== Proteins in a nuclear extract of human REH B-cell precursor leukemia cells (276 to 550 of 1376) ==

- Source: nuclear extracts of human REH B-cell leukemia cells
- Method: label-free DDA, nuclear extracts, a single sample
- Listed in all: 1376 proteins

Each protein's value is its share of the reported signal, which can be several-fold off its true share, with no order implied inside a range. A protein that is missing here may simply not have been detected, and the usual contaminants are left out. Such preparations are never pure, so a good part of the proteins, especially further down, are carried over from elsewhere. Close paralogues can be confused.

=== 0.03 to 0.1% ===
Actin-related protein 2 (ACTR2) [P61160]; Actin-related protein 3 (ACTR3) [P61158]; Delta-1-pyrroline-5-carboxylate synthase (ALDH18A1) [P54886]; Arginine and glutamate-rich protein 1 (ARGLU1) [Q9NWB6]; AT-rich interactive domain-containing protein 1A (ARID1A) [O14497]; Actin-related protein 2/3 complex subunit 1B (ARPC1B) [O15143]; BRCA2 and CDKN1A-interacting protein (BCCIP) [Q9P287]; Bromodomain-containing protein 3 (BRD3) [Q15059]; F-actin-capping protein subunit beta (CAPZB) [P47756]; Cyclin-dependent kinase 1 (CDK1) [P06493]; CDKN2A-interacting protein (CDKN2AIP) [Q9NXV6]; Centromere protein F (CENPF) [P49454]; Chromodomain-helicase-DNA-binding protein 1 (CHD1) [O14646]; Chromodomain-helicase-DNA-binding protein 7 (CHD7) [Q9P2D1]; Chromatin target of PRMT1 protein (CHTOP) [Q9Y3Y2]; Coronin-1C (CORO1C) [Q9ULV4]; Cleavage and polyadenylation specificity factor subunit 3 (CPSF3) [Q9UKF6]; Cleavage and polyadenylation specificity factor subunit 6 (CPSF6) [Q16630]; Casein kinase II subunit alpha (CSNK2A1/CSNK2A3) [P68400]; Cleavage stimulation factor subunit 1 (CSTF1) [Q05048]; Cleavage stimulation factor subunit 2 (CSTF2) [P33240]; Cleavage stimulation factor subunit 2 tau variant (CSTF2T) [Q9H0L4]; Cleavage stimulation factor subunit 3 (CSTF3) [Q12996]; RNA polymerase-associated protein CTR9 homolog (CTR9) [Q6PD62]; Nucleolar RNA helicase 2 (DDX21) [Q9NR30]; ATP-dependent RNA helicase DDX42 (DDX42) [Q86XP3]; Probable ATP-dependent RNA helicase DDX47 (DDX47) [Q9H0S4]; DNA methyltransferase 1-associated protein 1 (DMAP1) [Q9NPF5]; DNA nucleotidylexotransferase (DNTT) [P04053]; Enhancer of mRNA-decapping protein 4 (EDC4) [Q6P2E9].
Eukaryotic translation initiation factor 2 subunit 3 (EIF2S3/EIF2S3B) [P41091]; Eukaryotic initiation factor 4A-I (EIF4A1) [P60842]; E1A-binding protein p400 (EP400) [Q96L91]; Enhancer of rudimentary homolog (ERH) [P84090]; RNA-binding protein EWS (EWSR1) [Q01844]; Ezrin (EZR) [P15311]; Protein FRG1 (FRG1) [Q14331]; Far upstream element-binding protein 1 (FUBP1) [Q96AE4]; Ras GTPase-activating protein-binding protein 1 (G3BP1) [Q13283]; Glyceraldehyde-3-phosphate dehydrogenase (GAPDH) [P04406]; Transcriptional repressor p66-beta (GATAD2B) [Q8WXI9]; Guanine nucleotide-binding protein G(i) subunit alpha-2 (GNAI2) [P04899]; Guanine nucleotide-binding protein G(s) subunit alpha isoforms XLas (GNAS) [Q5JWF2]; Trifunctional enzyme subunit alpha, mitochondrial (HADHA) [P40939]; Lymphoid-specific helicase (HELLS) [Q9NRZ9]; Heterogeneous nuclear ribonucleoprotein H2 (HNRNPH2) [P55795]; Heterogeneous nuclear ribonucleoprotein U-like protein 1 (HNRNPUL1) [Q9BUJ2]; Heat shock protein HSP 90-beta (HSP90AB1) [P08238]; Heat shock 70 kDa protein 1B (HSPA1B/HSPA1A) [P0DMV9]; Protein Red (IK) [Q13123]; Lysine-specific histone demethylase 1A (KDM1A) [O60341]; Far upstream element-binding protein 2 (KHSRP) [Q92945]; Importin subunit beta-1 (KPNB1) [Q14974]; Galectin-9 (LGALS9) [O00182]; Luc7-like protein 3 (LUC7L3) [O95232]; Mortality factor 4-like protein 1 (MORF4L1) [Q9UBU8]; DNA-3-methyladenine glycosylase (MPG) [P29372]; Exosome RNA helicase MTR4 (MTREX) [P42285]; Nuclear receptor coactivator 5 (NCOA5) [Q9HCD5]; Nuclear distribution protein nudE-like 1 (NDEL1) [Q9GZM8].
NADH dehydrogenase [ubiquinone] iron-sulfur protein 7, mitochondrial (NDUFS7) [O75251]; H/ACA ribonucleoprotein complex subunit 2 (NHP2) [Q9NX24]; Polyadenylate-binding protein 1 (PABPC1) [P11940]; Poly(rC)-binding protein 2 (PCBP2) [Q15366]; Proliferating cell nuclear antigen (PCNA) [P12004]; Serine/threonine-protein phosphatase PGAM5, mitochondrial (PGAM5) [Q96HS1]; DNA-directed RNA polymerase I subunit RPA1 (POLR1A) [O95602]; Serine/threonine-protein phosphatase PP1-beta catalytic subunit (PPP1CB) [P62140]; Protein phosphatase 1 regulatory subunit 12A (PPP1R12A) [O14974]; Small ribosomal subunit protein RACK1 (RACK1) [P63244]; Double-strand-break repair protein rad21 homolog (RAD21) [O60216]; E3 ubiquitin-protein ligase RBBP6 (RBBP6) [Q7Z6E9]; Histone-binding protein RBBP7 (RBBP7) [Q16576]; Splicing factor 45 (RBM17) [Q96I25]; RNA-binding protein 27 (RBM27) [Q9P2N5]; RNA-binding protein 42 (RBM42) [Q9BTD8]; Replication factor C subunit 2 (RFC2) [P35250]; Replication factor C subunit 4 (RFC4) [P35249]; Replication factor C subunit 5 (RFC5) [P40937]; Large ribosomal subunit protein uL1 (RPL10A) [P62906]; Large ribosomal subunit protein uL5 (RPL11) [P62913]; Large ribosomal subunit protein uL11 (RPL12) [P30050]; Large ribosomal subunit protein eL13 (RPL13) [P26373]; Large ribosomal subunit protein eL22 (RPL22) [P35268]; Large ribosomal subunit protein eL8 (RPL7A) [P62424]; Large ribosomal subunit protein uL6 (RPL9) [P32969]; Large ribosomal subunit protein uL10 (RPLP0) [P05388]; Small ribosomal subunit protein eS10 (RPS10) [P46783]; Small ribosomal subunit protein uS11 (RPS14) [P62263]; Small ribosomal subunit protein uS8 (RPS15A) [P62244].
Small ribosomal subunit protein eS19 (RPS19) [P39019]; Small ribosomal subunit protein uS5 (RPS2) [P15880]; Small ribosomal subunit protein eS25 (RPS25) [P62851]; Small ribosomal subunit protein uS3 (RPS3) [P23396]; Small ribosomal subunit protein eS6 (RPS6) [P62753]; Small ribosomal subunit protein eS7 (RPS7) [P62081]; Small ribosomal subunit protein eS8 (RPS8) [P62241]; Small ribosomal subunit protein uS4 (RPS9) [P46781]; Runt-related transcription factor 1 (RUNX1) [Q01196]; Sex comb on midleg-like protein 2 (SCML2) [Q9UQR0]; SERPINE1 mRNA-binding protein 1 (SERBP1) [Q8NC51]; Splicing factor 3A subunit 2 (SF3A2) [Q15428]; Splicing factor 3B subunit 4 (SF3B4) [Q15427]; SWI/SNF-related matrix-associated actin-dependent regulator of chromatin subfamily D member 1 (SMARCD1) [Q96GM5]; SWI/SNF-related matrix-associated actin-dependent regulator of chromatin subfamily D member 2 (SMARCD2) [Q92925]; SWI/SNF-related matrix-associated actin-dependent regulator of chromatin subfamily E member 1 (SMARCE1) [Q969G3]; Small nuclear ribonucleoprotein F (SNRPF) [P62306]; NHP2-like protein 1 (SNU13) [P55769]; Transcription factor Sp3 (SP3) [Q02447]; Signal recognition particle 9 kDa protein (SRP9) [P49458]; Serine/arginine repetitive matrix protein 1 (SRRM1) [Q8IYB3]; Serine/arginine-rich splicing factor 11 (SRSF11) [Q05519]; Serine/arginine-rich splicing factor 2 (SRSF2) [Q01130]; Serine/arginine-rich splicing factor 4 (SRSF4) [Q08170]; Small ubiquitin-related modifier 2 (SUMO2) [P61956]; Symplekin (SYMPK) [Q92797]; Telomeric repeat-binding factor 2 (TERF2) [Q15554]; Telomeric repeat-binding factor 2-interacting protein 1 (TERF2IP) [Q9NYB0]; Transcription factor A, mitochondrial (TFAM) [Q00059]; Cytotoxic granule associated RNA binding protein TIA1 (TIA1) [P31483].
Translation machinery-associated protein 16 (TMA16) [Q96EY4]; E3 ubiquitin-protein ligase TRIP12 (TRIP12) [Q14669]; Splicing factor U2AF 35 kDa subunit (U2AF1) [Q01081]; E3 ubiquitin-protein ligase UHRF2 (UHRF2) [Q96PU4]; Cytochrome b-c1 complex subunit 2, mitochondrial (UQCRC2) [P22695]; Transitional endoplasmic reticulum ATPase (VCP) [P55072]; Non-selective voltage-gated ion channel VDAC2 (VDAC2) [P45880]; pre-mRNA 3' end processing protein WDR33 (WDR33) [Q9C0J8]; WD repeat-containing protein 36 (WDR36) [Q8NI36]; Pre-mRNA-splicing regulator WTAP (WTAP) [Q15007]; Y-box-binding protein 1 (YBX1) [P67809]; Zinc finger CCCH domain-containing protein 11A (ZC3H11A) [O75152]; Zinc finger CCCH domain-containing protein 14 (ZC3H14) [Q6PJT7]; Zinc finger CCCH domain-containing protein 18 (ZC3H18) [Q86VM9]; Zinc finger RNA-binding protein (ZFR) [Q96KR1]; BUB3-interacting and GLEBS motif-containing protein ZNF207 (ZNF207) [O43670]; Zinc finger protein 638 (ZNF638) [Q14966].

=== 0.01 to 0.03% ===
Activity-dependent neuroprotector homeobox protein (ADNP) [Q9H2P0]; Anaphase-promoting complex subunit 7 (ANAPC7) [Q9UJX3]; DNA repair nuclease/redox regulator APEX1 (APEX1) [P27695]; RNA helicase aquarius (AQR) [O60306]; Rho guanine nucleotide exchange factor 2 (ARHGEF2) [Q92974]; AT-rich interactive domain-containing protein 2 (ARID2) [Q68CP9]; Actin-related protein 2/3 complex subunit 2 (ARPC2) [O15144]; Actin-related protein 2/3 complex subunit 4 (ARPC4) [P59998]; Actin-related protein 2/3 complex subunit 5 (ARPC5) [O15511]; ATP synthase F(1) complex subunit beta, mitochondrial (ATP5F1B) [P06576]; Pre-mRNA-splicing factor SPF27 (BCAS2) [O75934]; BCL11 transcription factor A (BCL11A) [Q9H165]; RecQ-like DNA helicase BLM (BLM) [P54132]; Bromodomain-containing protein 2 (BRD2) [P25440]; Calmodulin-3 (CALM3/CALM2/CALM1) [P0DP25]; Caprin-1 (CAPRIN1) [Q14444]; Chromobox protein homolog 5 (CBX5) [P45973]; G2/mitotic-specific cyclin-B1 (CCNB1) [P14635]; Cell division cycle protein 27 homolog (CDC27) [P30260]; CUGBP Elav-like family member 2 (CELF2) [O95319]; Chromodomain-helicase-DNA-binding protein 3 (CHD3) [Q12873]; Chromodomain-helicase-DNA-binding protein 9 (CHD9) [Q3L8U1]; Chromatin accessibility complex protein 1 (CHRAC1) [Q9NRG0]; N-acylneuraminate cytidylyltransferase (CMAS) [Q8NFW8]; Coronin-1A (CORO1A) [P31146]; Cyclic AMP-responsive element-binding protein 1 (CREB1) [P16220]; Casein kinase II subunit alpha' (CSNK2A2) [P19784]; Beta-catenin-like protein 1 (CTNNBL1) [Q8WYA6].
Spliceosome-associated protein CWC15 homolog (CWC15) [Q9P013]; DNA damage-binding protein 1 (DDB1) [Q16531]; Probable ATP-dependent RNA helicase DDX6 (DDX6) [P26196]; 2,4-dienoyl-CoA reductase [(3E)-enoyl-CoA-producing], mitochondrial (DECR1) [Q16698]; DnaJ homolog subfamily C member 8 (DNAJC8) [O75937]; Eukaryotic translation initiation factor 2 subunit 1 (EIF2S1) [P05198]; Ribosomal RNA small subunit methyltransferase NEP1 (EMG1) [Q92979]; Alpha-enolase (ENO1) [P06733]; Transcriptional regulator ERG (ERG) [P11308]; Protein FAM98B (FAM98B) [Q52LJ0]; RNA 2'-O-methyltransferase FBLL1 (FBLL1) [A6NHQ2]; Far upstream element-binding protein 3 (FUBP3) [Q96I24]; Ras GTPase-activating protein-binding protein 2 (G3BP2) [Q9UN86]; Guanine nucleotide-binding protein G(i) subunit alpha-3 (GNAI3) [P08754]; Guanine nucleotide-binding protein-like 3 (GNL3) [Q9BVP2]; General transcription factor 3C polypeptide 5 (GTF3C5) [Q9Y5Q8]; GTP-binding protein 4 (GTPBP4) [Q9BZE4]; Histone deacetylase 1 (HDAC1) [Q13547]; HEAT repeat-containing protein 1 (HEATR1) [Q9H583]; Kinesin-like protein KIF22 (KIF22) [Q14807]; Kinesin-like protein KIF2A (KIF2A) [O00139]; Kinesin-like protein KIF2C (KIF2C) [Q99661]; Linker for activation of T-cells family member 2 (LAT2) [Q9GZY6]; RNA polymerase-associated protein LEO1 (LEO1) [Q8WVC0]; DNA ligase 3 (LIG3) [P49916]; Putative RNA-binding protein Luc7-like 2 (LUC7L2) [Q9Y383]; Cell growth-regulating nucleolar protein (LYAR) [Q9NX58]; Metastasis-associated protein MTA1 (MTA1) [Q13330].
Myosin-10 (MYH10) [P35580]; Myosin-9 (MYH9) [P35579]; Myosin light polypeptide 6 (MYL6) [P60660]; Unconventional myosin-Ib (MYO1B) [O43795]; Nuclear cap-binding protein subunit 1 (NCBP1) [Q09161]; NADH dehydrogenase [ubiquinone] 1 alpha subcomplex subunit 9, mitochondrial (NDUFA9) [Q16795]; NADH-ubiquinone oxidoreductase 75 kDa subunit, mitochondrial (NDUFS1) [P28331]; 60S ribosome subunit biogenesis protein NIP7 homolog (NIP7) [Q9Y221]; Nucleoplasmin-3 (NPM3) [O75607]; 28S rRNA (cytosine-C(5))-methyltransferase (NSUN5) [Q96P11]; UDP-N-acetylglucosamine--peptide N-acetylglucosaminyltransferase 110 kDa subunit (OGT) [O15294]; RNA polymerase II-associated factor 1 homolog (PAF1) [Q8N7H5]; Paired box protein Pax-5 (PAX5) [Q02548]; Poly(rC)-binding protein 1 (PCBP1) [Q15365]; Pre-mRNA cleavage complex 2 protein Pcf11 (PCF11) [O94913]; Proline-, glutamic acid- and leucine-rich protein 1 (PELP1) [Q8IZL8]; PHD finger protein 3 (PHF3) [Q92576]; DNA-directed RNA polymerases I and III subunit RPAC1 (POLR1C) [O15160]; DNA-directed RNA polymerase I subunit RPA49 (POLR1E) [Q9GZS1]; Peptidyl-prolyl cis-trans isomerase G (PPIG) [Q13427]; Peptidyl-prolyl cis-trans isomerase H (PPIH) [O43447]; Serine/threonine-protein phosphatase PP1-gamma catalytic subunit (PPP1CC) [P36873]; Nuclear inhibitor of protein phosphatase 1 (PPP1R8) [Q12972]; Serine/threonine-protein phosphatase 2A 65 kDa regulatory subunit A alpha isoform (PPP2R1A) [P30153]; Peroxiredoxin-1 (PRDX1) [Q06830]; Polypyrimidine tract-binding protein 3 (PTBP3) [O95758]; Prothymosin alpha (PTMA) [P06454]; Rac GTPase-activating protein 1 (RACGAP1) [Q9H0H5].
Ran GTPase-activating protein 1 (RANGAP1) [P46060]; Ribonucleoprotein PTB-binding 1 (RAVER1) [Q8IY67]; RNA-binding protein 4 (RBM4/RBM4B) [Q9BWF3]; RNA-binding protein 5 (RBM5) [P52756]; RNA-binding protein 6 (RBM6) [P78332]; Replication factor C subunit 3 (RFC3) [P40938]; Replication protein A 32 kDa subunit (RPA2) [P15927]; Large ribosomal subunit protein eL14 (RPL14) [P50914]; Large ribosomal subunit protein uL22 (RPL17) [P18621]; Large ribosomal subunit protein uL23 (RPL23A) [P62750]; Large ribosomal subunit protein eL27 (RPL27) [P61353]; Large ribosomal subunit protein uL15 (RPL27A) [P46776]; Large ribosomal subunit protein uL29 (RPL35) [P42766]; Large ribosomal subunit protein uL18 (RPL5) [P46777]; Large ribosomal subunit protein uL2 (RPL8) [P62917]; Large ribosomal subunit protein P2 (RPLP2) [P05387]; Regulation of nuclear pre-mRNA domain-containing protein 1B (RPRD1B) [Q9NQG5]; Small ribosomal subunit protein uS9 (RPS16) [P62249]; Small ribosomal subunit protein eS17 (RPS17) [P08708]; Small ribosomal subunit protein uS10 (RPS20) [P60866]; Small ribosomal subunit protein uS7 (RPS5) [P46782]; Ribosomal RNA processing protein 1 homolog A (RRP1) [P56182]; SAP30-binding protein (SAP30BP) [Q9UHR5]; Protein SCAF11 (SCAF11) [Q99590]; SR-related and CTD-associated factor 4 (SCAF4) [O95104]; Protein SET (SET) [Q01105]; Splicing factor 3B subunit 6 (SF3B6) [Q9Y3B4]; SWI/SNF-related matrix-associated actin-dependent regulator of chromatin subfamily A member 2 (SMARCA2) [P51531].
SWI/SNF-related matrix-associated actin-dependent regulator of chromatin subfamily B member 1 (SMARCB1) [Q12824]; SNW domain-containing protein 1 (SNW1) [Q13573]; Protein SON (SON) [P18583]; Spindlin-1 (SPIN1) [Q9Y657]; Helicase SRCAP (SRCAP) [Q6ZRS2]; Splicing regulatory glutamine/lysine-rich protein 1 (SREK1) [Q8WXA9]; Nesprin-1 (SYNE1) [Q8NF91]; Transcription initiation factor TFIID subunit 4 (TAF4) [O00268]; Transducin beta-like protein 3 (TBL3) [Q12788]; Tropomodulin-3 (TMOD3) [Q9NYL9]; TOX high mobility group box family member 4 (TOX4) [O94842]; Transformer-2 protein homolog alpha (TRA2A) [Q13595]; Upstream-binding protein 1 (UBP1) [Q9NZI7]; Cytochrome b-c1 complex subunit 1, mitochondrial (UQCRC1) [P31930]; U3 small nucleolar RNA-associated protein 18 homolog (UTP18) [Q9Y5J1]; WW domain-binding protein 11 (WBP11) [Q9Y2W2]; WD repeat-containing protein 1 (WDR1) [O75083]; WD repeat-containing protein 43 (WDR43) [Q15061]; WD repeat-containing protein 5 (WDR5) [P61964]; WD repeat-containing protein 82 (WDR82) [Q6UXN9]; YEATS domain-containing protein 4 (YEATS4) [O95619]; YTH domain-containing protein 1 (YTHDC1) [Q96MU7]; 14-3-3 protein beta/alpha (YWHAB) [P31946]; 14-3-3 protein epsilon (YWHAE) [P62258]; 14-3-3 protein zeta/delta (YWHAZ) [P63104]; Zinc finger CCCH domain-containing protein 4 (ZC3H4) [Q9UPT8].